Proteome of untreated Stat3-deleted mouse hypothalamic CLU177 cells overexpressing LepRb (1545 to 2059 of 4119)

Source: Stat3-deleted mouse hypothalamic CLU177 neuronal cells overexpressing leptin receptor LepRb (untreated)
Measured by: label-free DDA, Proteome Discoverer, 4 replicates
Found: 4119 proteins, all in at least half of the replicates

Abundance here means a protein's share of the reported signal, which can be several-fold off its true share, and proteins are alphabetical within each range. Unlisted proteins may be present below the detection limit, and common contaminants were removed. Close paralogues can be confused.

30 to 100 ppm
gene_name	description
Abcd3	ATP-binding cassette sub-family D member 3
Abcf3	ATP-binding cassette sub-family F member 3
Abcg2	Broad substrate specificity ATP-binding cassette transporter ABCG2
Abhd14b	Putative protein-lysine deacylase ABHD14B
Acaa2	3-ketoacyl-CoA thiolase, mitochondrial
Acsl5	Long-chain-fatty-acid--CoA ligase 5
Actr10	Actin-related protein 10
Actr1b	Beta-centractin
Acy1	Aminoacylase-1
Adpgk	ADP-dependent glucokinase
Adprh	ADP-ribosylhydrolase ARH1
Adrm1	Proteasomal ubiquitin receptor ADRM1
Afg3l2	Mitochondrial inner membrane m-AAA protease component AFG3L2
Ago2	Protein argonaute-2
Akr7a2	Aflatoxin B1 aldehyde reductase member 2
Aldh3a2	Aldehyde dehydrogenase family 3 member A2
Aldh9a1	4-trimethylaminobutyraldehyde dehydrogenase
Anapc1	Anaphase-promoting complex subunit 1
Ankfy1	Rabankyrin-5
Ankle2	Ankyrin repeat and LEM domain-containing protein 2
Ankrd17	Ankyrin repeat domain-containing protein 17
Ano6	Anoctamin-6
Ap1g1	AP-1 complex subunit gamma-1
Ap1m1	AP-1 complex subunit mu-1
Ap2a1	AP-2 complex subunit alpha-1
Ap3m1	AP-3 complex subunit mu-1
Apeh	Acylamino-acid-releasing enzyme
Apmap	Adipocyte plasma membrane-associated protein
Aqr	RNA helicase aquarius
Arhgef7	Rho guanine nucleotide exchange factor 7
Arl1	ADP-ribosylation factor-like protein 1
Arl3	ADP-ribosylation factor-like protein 3
Arpc5l	Actin-related protein 2/3 complex subunit 5-like protein
Arpin	Arpin
Asah1	Acid ceramidase
Atad1	Outer mitochondrial transmembrane helix translocase
Atg3	Ubiquitin-like-conjugating enzyme ATG3
Atp1b1	Sodium/potassium-transporting ATPase subunit beta-1
Atp1b3	Sodium/potassium-transporting ATPase subunit beta-3
Atp5f1e	ATP synthase F(1) complex subunit epsilon, mitochondrial
Atp5me	ATP synthase F(0) complex subunit e, mitochondrial
Atp5mf	ATP synthase F(0) complex subunit f, mitochondrial
Atp5mg	ATP synthase F(0) complex subunit g, mitochondrial
Atp6ap1	V-type proton ATPase subunit S1
Atp6ap2	Renin receptor
Atp6v0d1	V-type proton ATPase subunit d 1
Atp6v1e1	V-type proton ATPase subunit E 1
Atxn2	Ataxin-2
Axl	Tyrosine-protein kinase receptor UFO
Bcas2	Pre-mRNA-splicing factor SPF27
Bod1l	Biorientation of chromosomes in cell division protein 1-like 1
Brd2	Bromodomain-containing protein 2
Brix1	Ribosome biogenesis protein BRX1 homolog
Bud31	Protein BUD31 homolog
Bysl	Bystin
C4b	Complement C4-B
Ca13	Carbonic anhydrase 13
Cab39	Calcium-binding protein 39
Capn1	Calpain-1 catalytic subunit
Cbr2	Carbonyl reductase [NADPH] 2
Ccar2	Cell cycle and apoptosis regulator protein 2
Ccdc22	Coiled-coil domain-containing protein 22
Ccdc6	Coiled-coil domain-containing protein 6
Ccdc9	Coiled-coil domain-containing protein 9
Ccn1	CCN family member 1
Ccna2	Cyclin-A2
Cdc123	Translation initiation factor eIF2 assembly protein
Cdk2	Cyclin-dependent kinase 2
Cers2	Ceramide synthase 2
Cert1	Ceramide transfer protein
Chaf1a	Chromatin assembly factor 1 subunit A
Chchd2	Coiled-coil-helix-coiled-coil-helix domain-containing protein 2
Chp1	Calcineurin B homologous protein 1
Chtf18	Chromosome transmission fidelity protein 18 homolog
Chtop	Chromatin target of PRMT1 protein
Ciapin1	Anamorsin
Cisd2	CDGSH iron-sulfur domain-containing protein 2
Clpp	ATP-dependent Clp protease proteolytic subunit, mitochondrial
Clpx	ATP-dependent clpX-like chaperone, mitochondrial
Cnpy4	Protein canopy homolog 4
Commd9	COMM domain-containing protein 9
Cpe	Carboxypeptidase E
Cpsf3	Cleavage and polyadenylation specificity factor subunit 3
Crip2	Cysteine-rich protein 2
Crk	Adapter molecule crk
Crkl	Crk-like protein
Crlf1	Cytokine receptor-like factor 1
Crnkl1	Crooked neck-like protein 1
Cryz	Quinone oxidoreductase
Csk	Tyrosine-protein kinase CSK
Csnk2a2	Casein kinase II subunit alpha'
Cspg4	Chondroitin sulfate proteoglycan 4
Cstb	Cystatin-B
Cstf1	Cleavage stimulation factor subunit 1
Cstf2	Cleavage stimulation factor subunit 2
Ctcf	Transcriptional repressor CTCF
Ctdp1	RNA polymerase II subunit A C-terminal domain phosphatase
Ctnna2	Catenin alpha-2
Ctnnbl1	Beta-catenin-like protein 1
Ctsb	Cathepsin B
Cttnbp2nl	CTTNBP2 N-terminal-like protein
Cul5	Cullin-5
Custos	Protein CUSTOS
Cwc15	Spliceosome-associated protein CWC15 homolog
Cyp20a1	Cytochrome P450 20A1
Cyp51a1	Lanosterol 14-alpha demethylase
Czib	CXXC motif containing zinc binding protein
Dad1	Dolichyl-diphosphooligosaccharide--protein glycosyltransferase subunit DAD1
Dbnl	Drebrin-like protein
Ddah2	Putative hydrolase DDAH2
Ddx19a	ATP-dependent RNA helicase DDX19A
Ddx47	Probable ATP-dependent RNA helicase DDX47
Ddx56	Probable ATP-dependent RNA helicase DDX56
Denr	Density-regulated protein
Dhx36	ATP-dependent DNA/RNA helicase DHX36
Dnaja3	DnaJ homolog subfamily A member 3, mitochondrial
Dohh	Deoxyhypusine hydroxylase
Drap1	Dr1-associated corepressor
Dtymk	Thymidylate kinase
Dync1li2	Cytoplasmic dynein 1 light intermediate chain 2
Dynll1	Dynein light chain 1, cytoplasmic
Ebp	3-beta-hydroxysteroid-Delta(8),Delta(7)-isomerase
Ece1	Endothelin-converting enzyme 1
Echs1	Enoyl-CoA hydratase, mitochondrial
Ecsit	Evolutionarily conserved signaling intermediate in Toll pathway, mitochondrial
Efhd2	EF-hand domain-containing protein D2
Efl1	Elongation factor-like GTPase 1
Eif1ax	Eukaryotic translation initiation factor 1A, X-chromosomal
Eif2b2	Translation initiation factor eIF2B subunit beta
Eif2b4	Translation initiation factor eIF2B subunit delta
Eif2b5	Translation initiation factor eIF2B subunit epsilon
Eloc	Elongin-C
Elp4	Elongator complex protein 4
Elp5	Elongator complex protein 5
Emc7	Endoplasmic reticulum membrane protein complex subunit 7
Eml4	Echinoderm microtubule-associated protein-like 4
Eps15	Epidermal growth factor receptor substrate 15
Ercc6l	DNA excision repair protein ERCC-6-like
Ero1a	ERO1-like protein alpha
Esyt2	Extended synaptotagmin-2
Etfdh	Electron transfer flavoprotein-ubiquinone oxidoreductase, mitochondrial
Exoc2	Exocyst complex component 2
Exoc4	Exocyst complex component 4
Exosc10	Exosome complex component 10
Exosc3	Exosome complex component RRP40
Exosc6	Exosome complex component MTR3
Exosc7	Exosome complex exonuclease RRP42
Fam114a1	Protein Noxp20
Fam114a2	Protein FAM114A2
Fam177a1	Protein FAM177A1
Fam98a	Protein FAM98A
Fbxw8	F-box/WD repeat-containing protein 8
Fech	Ferrochelatase, mitochondrial
Fhl2	Four and a half LIM domains protein 2
Filip1l	Filamin A-interacting protein 1-like
Fkbp8	Peptidyl-prolyl cis-trans isomerase FKBP8
Fnta	Protein farnesyltransferase/geranylgeranyltransferase type-1 subunit alpha
Fsaf1	40S small subunit processome assembly factor 1
Fth1	Ferritin heavy chain
Fxr2	RNA-binding protein FXR2
Gabpa	GA-binding protein alpha chain
Gak	Cyclin-G-associated kinase
Gapvd1	GTPase-activating protein and VPS9 domain-containing protein 1
Gatad2a	Transcriptional repressor p66 alpha
Gclc	Glutamate--cysteine ligase catalytic subunit
Get4	Golgi to ER traffic protein 4 homolog
Gid8	Glucose-induced degradation protein 8 homolog
Gipc1	PDZ domain-containing protein GIPC1
Git2	ARF GTPase-activating protein GIT2
Glrx	Glutaredoxin-1
Gmds	GDP-mannose 4,6 dehydratase
Gnl1	Guanine nucleotide-binding protein-like 1
Gnl2	Nucleolar GTP-binding protein 2
Gnpda1	Glucosamine-6-phosphate deaminase 1
Gns	N-acetylglucosamine-6-sulfatase
Gosr2	Golgi SNAP receptor complex member 2
Grb10	Growth factor receptor-bound protein 10
Grhpr	Glyoxylate reductase/hydroxypyruvate reductase
Grsf1	G-rich sequence factor 1
Grwd1	Glutamate-rich WD repeat-containing protein 1
Gss	Glutathione synthetase
Gstm5	Glutathione S-transferase Mu 5
Gtf2e2	General transcription factor IIE subunit 2
Gtf2f2	General transcription factor IIF subunit 2
Gtpbp1	GTP-binding protein 1
H1-1	Histone H1.1
Hacd3	Very-long-chain (3R)-3-hydroxyacyl-CoA dehydratase 3
Hadh	Hydroxyacyl-coenzyme A dehydrogenase, mitochondrial
Hccs	Holocytochrome c-type synthase
Hexa	Beta-hexosaminidase subunit alpha
Hexim1	Protein HEXIM1
Hgh1	Protein HGH1 homolog
Hibadh	3-hydroxyisobutyrate dehydrogenase, mitochondrial
Hirip3	HIRA-interacting protein 3
Hk2	Hexokinase-2
Hmbs	Porphobilinogen deaminase
Hmgb3	High mobility group protein B3
Hpf1	Histone PARylation factor 1
Htatsf1	17S U2 SnRNP complex component HTATSF1
Idi1	Isopentenyl-diphosphate Delta-isomerase 1
Ifitm2	Interferon-induced transmembrane protein 2
Igbp1	Immunoglobulin-binding protein 1
Ikbip	Inhibitor of nuclear factor kappa-B kinase-interacting protein
Il1rl1	Interleukin-1 receptor-like 1
Incenp	Inner centromere protein
Ing2	Inhibitor of growth protein 2
Ints1	Integrator complex subunit 1
Irgm1	Immunity-related GTPase family M protein 1
Itga3	Integrin alpha-3
Jpt2	Jupiter microtubule associated homolog 2
Kif15	Kinesin-like protein KIF15
Kif20a	Kinesin-like protein KIF20A
Kif23	Kinesin-like protein KIF23
Kifc1	Kinesin-like protein KIFC1
Kpna6	Importin subunit alpha-7
Lancl2	LanC-like protein 2
Lbr	Delta(14)-sterol reductase LBR
Ldlr	Low-density lipoprotein receptor
Lgals9	Galectin-9
Lims1	LIM and senescent cell antigen-like-containing domain protein 1
Lin7c	Protein lin-7 homolog C
Lnpep	Leucyl-cystinyl aminopeptidase
Lrpap1	Alpha-2-macroglobulin receptor-associated protein
Lrrc8c	Volume-regulated anion channel subunit LRRC8C
Lsm12	Protein LSM12
Lsm2	U6 snRNA-associated Sm-like protein LSm2
Lss	Lanosterol synthase
Lypla2	Acyl-protein thioesterase 2
Lzic	Protein LZIC
M6pr	Cation-dependent mannose-6-phosphate receptor
Macf1	Microtubule-actin cross-linking factor 1, isoforms 1/2/3/4
Magt1	Dolichyl-diphosphooligosaccharide--protein glycosyltransferase subunit MAGT1
Map1a	Microtubule-associated protein 1A
Map2k2	Dual specificity mitogen-activated protein kinase kinase 2
Map2k3	Dual specificity mitogen-activated protein kinase kinase 3
Map3k20	Mitogen-activated protein kinase kinase kinase 20
Map7d1	MAP7 domain-containing protein 1
Mapk14	Mitogen-activated protein kinase 14
Mat2b	Methionine adenosyltransferase 2 subunit beta
Mbd3	Methyl-CpG-binding domain protein 3
Mettl16	RNA N(6)-adenosine-methyltransferase METTL16
Mlec	Malectin
Mmut	Methylmalonyl-CoA mutase, mitochondrial
Mob1a	MOB kinase activator 1A
Morf4l2	Mortality factor 4-like protein 2
Mre11	Double-strand break repair protein MRE11
Mrpl15	Large ribosomal subunit protein uL15m
Mrpl19	Large ribosomal subunit protein bL19m
Mrpl37	Large ribosomal subunit protein mL37
Mrps22	Small ribosomal subunit protein mS22
Mrps27	Small ribosomal subunit protein mS27
Mrps34	Small ribosomal subunit protein mS34
Mrps5	Small ribosomal subunit protein uS5m
Mrps6	Small ribosomal subunit protein bS6m
Msmo1	Methylsterol monooxygenase 1
Mtx2	Metaxin-2
Mvk	Mevalonate kinase
Mydgf	Myeloid-derived growth factor
Myh14	Myosin-14
Myl9	Myosin regulatory light polypeptide 9
Naa10	N-alpha-acetyltransferase 10
Nae1	NEDD8-activating enzyme E1 regulatory subunit
Ncln	BOS complex subunit NCLN
Ncstn	Nicastrin
Ndufa10	NADH dehydrogenase [ubiquinone] 1 alpha subcomplex subunit 10, mitochondrial
Ndufa12	NADH dehydrogenase [ubiquinone] 1 alpha subcomplex subunit 12
Ndufa9	NADH dehydrogenase [ubiquinone] 1 alpha subcomplex subunit 9, mitochondrial
Ndufaf7	Protein arginine methyltransferase NDUFAF7, mitochondrial
Ndufb10	NADH dehydrogenase [ubiquinone] 1 beta subcomplex subunit 10
Ndufb7	NADH dehydrogenase [ubiquinone] 1 beta subcomplex subunit 7
Ndufs2	NADH dehydrogenase [ubiquinone] iron-sulfur protein 2, mitochondrial
Ndufs3	NADH dehydrogenase [ubiquinone] iron-sulfur protein 3, mitochondrial
Ndufv2	NADH dehydrogenase [ubiquinone] flavoprotein 2, mitochondrial
Nek7	Serine/threonine-protein kinase Nek7
Nemf	Ribosome quality control complex subunit NEMF
Nfic	Nuclear factor 1 C-type
Nfkb1	Nuclear factor NF-kappa-B p105 subunit
Nhlrc2	NHL repeat-containing protein 2
Nif3l1	NIF3-like protein 1
Nifk	MKI67 FHA domain-interacting nucleolar phosphoprotein
Nmt2	Glycylpeptide N-tetradecanoyltransferase 2
Noc2l	Nucleolar complex protein 2 homolog
Nol7	U3 small nucleolar RNA-associated protein NOL7
Nol9	Polynucleotide 5'-hydroxyl-kinase NOL9
Nop9	Nucleolar protein 9
Npm3	Nucleoplasmin-3
Nqo1	NAD(P)H dehydrogenase [quinone] 1
Nrbp1	Nuclear receptor-binding protein
Nsdhl	Sterol-4-alpha-carboxylate 3-dehydrogenase, decarboxylating
Nt5c3a	Cytosolic 5'-nucleotidase 3A
Ntmt1	N-terminal Xaa-Pro-Lys N-methyltransferase 1
Nub1	NEDD8 ultimate buster 1
Nucb1	Nucleobindin-1
Nucks1	Nuclear ubiquitous casein and cyclin-dependent kinase substrate 1
Nudcd3	NudC domain-containing protein 3
Nufip2	FMR1-interacting protein NUFIP2
Nup62	Nuclear pore glycoprotein p62
Nvl	Nuclear valosin-containing protein-like
Nxf1	Nuclear RNA export factor 1
Ociad1	OCIA domain-containing protein 1
Opa1	Dynamin-like GTPase OPA1, mitochondrial
Ostf1	Osteoclast-stimulating factor 1
Otud6b	Deubiquitinase OTUD6B
Oxr1	Oxidation resistance protein 1
P3h1	Prolyl 3-hydroxylase 1
Paf1	RNA polymerase II-associated factor 1 homolog
Palm	Paralemmin-1
Pals2	Protein PALS2
Papss1	Bifunctional 3'-phosphoadenosine 5'-phosphosulfate synthase 1
Pclaf	PCNA-associated factor
Pcmt1	Protein-L-isoaspartate(D-aspartate) O-methyltransferase
Pcyt1a	Choline-phosphate cytidylyltransferase A
Pdcd10	Programmed cell death protein 10
Pdhx	Pyruvate dehydrogenase protein X component, mitochondrial
Pdia5	Protein disulfide-isomerase A5
Pdlim2	PDZ and LIM domain protein 2
Pef1	Peflin
Pelp1	Proline-, glutamic acid- and leucine-rich protein 1
Pex14	Peroxisomal membrane protein PEX14
Pex5	Peroxisomal targeting signal 1 receptor
Pfdn2	Prefoldin subunit 2
Pfdn5	Prefoldin subunit 5
Pgam5	Serine/threonine-protein phosphatase PGAM5, mitochondrial
Pgm1	Phosphoglucomutase-1
Phactr4	Phosphatase and actin regulator 4
Pigs	GPI-anchor transamidase component PIGS
Pin1	Peptidyl-prolyl cis-trans isomerase NIMA-interacting 1
Pin4	Peptidyl-prolyl cis-trans isomerase NIMA-interacting 4
Pip4k2c	Phosphatidylinositol 5-phosphate 4-kinase type-2 gamma
Plbd2	Putative phospholipase B-like 2
Plcg1	1-phosphatidylinositol 4,5-bisphosphate phosphodiesterase gamma-1
Plod2	Procollagen-lysine,2-oxoglutarate 5-dioxygenase 2
Plpbp	Pyridoxal phosphate homeostasis protein
Pmm1	Phosphomannomutase 1
Pmpca	Mitochondrial-processing peptidase subunit alpha
Pmpcb	Mitochondrial-processing peptidase subunit beta
Pmvk	Phosphomevalonate kinase
Pnpt1	Polyribonucleotide nucleotidyltransferase 1, mitochondrial
Pola2	DNA polymerase alpha subunit B
Pole3	DNA polymerase epsilon subunit 3
Polr1a	DNA-directed RNA polymerase I subunit RPA1
Polr2c	DNA-directed RNA polymerase II subunit RPB3
Polr2e	DNA-directed RNA polymerases I, II, and III subunit RPABC1
Polr2h	DNA-directed RNA polymerases I, II, and III subunit RPABC3
Ppan	Suppressor of SWI4 1 homolog
Ppic	Peptidyl-prolyl cis-trans isomerase C
Ppih	Peptidyl-prolyl cis-trans isomerase H
Ppil4	Peptidyl-prolyl cis-trans isomerase-like 4
Ppm1f	Protein phosphatase 1F
Ppme1	Protein phosphatase methylesterase 1
Ppp1cc	Serine/threonine-protein phosphatase PP1-gamma catalytic subunit
Ppp1r8	Nuclear inhibitor of protein phosphatase 1
Ppp2r5c	Serine/threonine-protein phosphatase 2A 56 kDa regulatory subunit gamma isoform
Praf2	PRA1 family protein 2
Prepl	Prolyl endopeptidase-like
Prim1	DNA primase small subunit
Prkar2a	cAMP-dependent protein kinase type II-alpha regulatory subunit
Prkci	Protein kinase C iota type
Prkrip1	PRKR-interacting protein 1
Prpf3	U4/U6 small nuclear ribonucleoprotein Prp3
Prrx1	Paired mesoderm homeobox protein 1
Ptgs1	Prostaglandin G/H synthase 1
Ptk7	Inactive tyrosine-protein kinase 7
Ptpn1	Tyrosine-protein phosphatase non-receptor type 1
Ptpn2	Tyrosine-protein phosphatase non-receptor type 2
Ptrh2	Peptidyl-tRNA hydrolase 2, mitochondrial
Pum3	Pumilio homolog 3
Pura	Transcriptional activator protein Pur-alpha
Purb	Transcriptional regulator protein Pur-beta
Pxn	Paxillin
Pym1	Partner of Y14 and mago
Rab11b	Ras-related protein Rab-11B
Rab31	Ras-related protein Rab-31
Rab35	Ras-related protein Rab-35
Rad21	Double-strand-break repair protein rad21 homolog
Rae1	mRNA export factor
Rap1b	Ras-related protein Rap-1b
Rbm12	RNA-binding protein 12
Rbm42	RNA-binding protein 42
Rbms2	RNA-binding motif, single-stranded-interacting protein 2
Rela	Transcription factor p65
Reps1	RalBP1-associated Eps domain-containing protein 1
Rexo2	Oligoribonuclease, mitochondrial
Rfc1	Replication factor C subunit 1
Rfk	Riboflavin kinase
Rheb	GTP-binding protein Rheb
Rin1	Ras and Rab interactor 1
Ripk2	Receptor-interacting serine/threonine-protein kinase 2
Rnpep	Aminopeptidase B
Rpap3	RNA polymerase II-associated protein 3
Rprd1b	Regulation of nuclear pre-mRNA domain-containing protein 1B
Rps29	Small ribosomal subunit protein uS14
Rps6ka3	Ribosomal protein S6 kinase alpha-3
Rps6ka4	Ribosomal protein S6 kinase alpha-4
Rras2	Ras-related protein R-Ras2
Rrp7a	Ribosomal RNA-processing protein 7 homolog A
Rrp9	U3 small nucleolar RNA-interacting protein 2
Rwdd1	RWD domain-containing protein 1
Sacm1l	Phosphatidylinositol-3-phosphatase SAC1
Sap18	Histone deacetylase complex subunit SAP18
Scp2	Sterol carrier protein 2
Sdcbp	Syntenin-1
Sec23ip	SEC23-interacting protein
Sec24a	Protein transport protein Sec24A
Sec62	Translocation protein SEC62
Seh1l	Nucleoporin SEH1
Sephs1	Selenide, water dikinase 1
Serf2	Small EDRK-rich factor 2
Serpinb1a	Leukocyte elastase inhibitor A
Setd3	Actin-histidine N-methyltransferase
Sf3b6	Splicing factor 3B subunit 6
Sfxn1	Sideroflexin-1
Sfxn3	Sideroflexin-3
Sh3bp1	SH3 domain-binding protein 1
Sh3glb1	Endophilin-B1
Sh3pxd2b	SH3 and PX domain-containing protein 2B
Sin3a	Paired amphipathic helix protein Sin3a
Slc12a2	Solute carrier family 12 member 2
Slc16a1	Monocarboxylate transporter 1
Slc25a1	Tricarboxylate transport protein, mitochondrial
Slc25a10	Mitochondrial dicarboxylate carrier
Slc25a11	Mitochondrial 2-oxoglutarate/malate carrier protein
Sltm	SAFB-like transcription modulator
Smad4	Mothers against decapentaplegic homolog 4
Smarcb1	SWI/SNF-related matrix-associated actin-dependent regulator of chromatin subfamily B member 1
Smarce1	SWI/SNF-related matrix-associated actin-dependent regulator of chromatin subfamily E member 1
Smndc1	Survival of motor neuron-related-splicing factor 30
Sms	Spermine synthase
Smyd5	Protein-lysine N-trimethyltransferase SMYD5
Snrpb2	U2 small nuclear ribonucleoprotein B''
Snrpf	Small nuclear ribonucleoprotein F
Snx5	Sorting nexin-5
Spart	Spartin
Srbd1	S1 RNA-binding domain-containing protein 1
Srsf4	Serine/arginine-rich splicing factor 4
Ssbp1	Single-stranded DNA-binding protein, mitochondrial
Stag2	Cohesin subunit SA-2
Stam2	Signal transducing adapter molecule 2
Stk24	Serine/threonine-protein kinase 24
Stk39	STE20/SPS1-related proline-alanine-rich protein kinase
Strn3	Striatin-3
Suclg2	Succinate--CoA ligase [GDP-forming] subunit beta, mitochondrial
Sumo1	Small ubiquitin-related modifier 1
Sun1	SUN domain-containing protein 1
Surf6	Surfeit locus protein 6
Sympk	Symplekin
Tbl3	Transducin beta-like protein 3
Tfam	Transcription factor A, mitochondrial
Thoc2	THO complex subunit 2
Thumpd1	THUMP domain-containing protein 1
Timm44	Mitochondrial import inner membrane translocase subunit TIM44
Timm50	Mitochondrial import inner membrane translocase subunit TIM50
Timp3	Metalloproteinase inhibitor 3
Tiprl	TIP41-like protein
Tm9sf2	Transmembrane 9 superfamily member 2
Tm9sf3	Transmembrane 9 superfamily member 3
Tmed4	Transmembrane emp24 domain-containing protein 4
Tmem214	Transmembrane protein 214
Tmem33	Transmembrane protein 33
Tmem87a	Transmembrane protein 87A
Tmx1	Thioredoxin-related transmembrane protein 1
Tomm20	Mitochondrial import receptor subunit TOM20 homolog
Tomm22	Mitochondrial import receptor subunit TOM22 homolog
Tomm40	Mitochondrial import receptor subunit TOM40 homolog
Tor1aip2	Torsin-1A-interacting protein 2
Tpp1	Tripeptidyl-peptidase 1
Trappc3	Trafficking protein particle complex subunit 3
Trnt1	CCA tRNA nucleotidyltransferase 1, mitochondrial
Tsg101	Tumor susceptibility gene 101 protein
Tuba1a	Tubulin alpha-1A chain
Twf2	Twinfilin-2
Txndc9	Thioredoxin domain-containing protein 9
Txnrd2	Thioredoxin reductase 2, mitochondrial
Uaca	Uveal autoantigen with coiled-coil domains and ankyrin repeats
Uap1	UDP-N-acetylhexosamine pyrophosphorylase
Uba52	Ubiquitin-ribosomal protein eL40 fusion protein
Ube2j1	Ubiquitin-conjugating enzyme E2 J1
Ube2v1	Ubiquitin-conjugating enzyme E2 variant 1
Ube2v2	Ubiquitin-conjugating enzyme E2 variant 2
Ubl4a	Ubiquitin-like protein 4A
Ubqln1	Ubiquilin-1
Ubr5	E3 ubiquitin-protein ligase UBR5
Ubxn7	UBX domain-containing protein 7
Uchl3	Ubiquitin carboxyl-terminal hydrolase isozyme L3
Urod	Uroporphyrinogen decarboxylase
Utp15	U3 small nucleolar RNA-associated protein 15 homolog
Utp18	U3 small nucleolar RNA-associated protein 18 homolog
Vamp8	Vesicle-associated membrane protein 8
Vcam1	Vascular cell adhesion protein 1
Vps36	Vacuolar protein-sorting-associated protein 36
Vps4b	Vacuolar protein sorting-associated protein 4B
Vrk1	Serine/threonine-protein kinase VRK1
Vta1	Vacuolar protein sorting-associated protein VTA1 homolog
Wasf2	Actin-binding protein WASF2
Wdhd1	WD repeat and HMG-box DNA-binding protein 1
Wdr3	WD repeat-containing protein 3
Wdr46	WD repeat-containing protein 46
Wdr5	WD repeat-containing protein 5
Wdr6	tRNA (34-2'-O)-methyltransferase regulator WDR6
Wdr77	Methylosome protein WDR77
Wdr82	WD repeat-containing protein 82
Wipi2	WD repeat domain phosphoinositide-interacting protein 2
Wiz	Protein Wiz
Wnk1	Serine/threonine-protein kinase WNK1
Xdh	Xanthine dehydrogenase/oxidase
Xpot	Exportin-T
Yme1l1	ATP-dependent zinc metalloprotease YME1L1
Ythdf2	YTH domain-containing family protein 2
Ythdf3	YTH domain-containing family protein 3
Zc3hav1	Zinc finger CCCH-type antiviral protein 1
Zc3hc1	Zinc finger C3HC-type protein 1
Zmpste24	CAAX prenyl protease 1 homolog
Znf622	Cytoplasmic 60S subunit biogenesis factor ZNF622
Znf706	Zinc finger protein 706
Zwint	Outer kinetochore KNL1 complex subunit ZWINT